ZMO0619, Flagella basal body P-ring formation protein FlgA in Zymomonas mobilis

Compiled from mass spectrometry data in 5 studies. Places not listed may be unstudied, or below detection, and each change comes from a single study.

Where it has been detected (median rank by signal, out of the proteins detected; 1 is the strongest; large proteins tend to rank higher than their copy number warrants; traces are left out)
  cultured cells — no. 830 of 1500 (5 studies, 680 to 960)

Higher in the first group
  cell pellets of Zymomonas mobilis ZM4 expressing Caulobacter crescentus glycosyl hydrolase GH3 | cellobiose-adapted growth vs glucose growth | 2.7× (n=3)
  cell pellets of Zymomonas mobilis ZM4 expressing Caulobacter crescentus glycosyl hydrolase GH3 | sucrose-adapted growth vs glucose growth | 3× (n=3)

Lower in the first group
  extracellular fraction (culture supernatant) of Zymomonas mobilis ZM4 expressing Caulobacter crescentus glycosyl hydrolase GH3 | cellobiose-adapted growth vs glucose growth | 4× (n=3)
  anaerobic minimal-medium cultures of Zymomonas mobilis ZM4 grown on glucose | 6 h vs first sample during ammonium-limited shift to N2 fixation | 1.6× (n=3)
  Zymomonas mobilis ZM4 cultures grown anaerobically | 0.15 M isobutanol vs untreated minimal medium | 2× (n=4)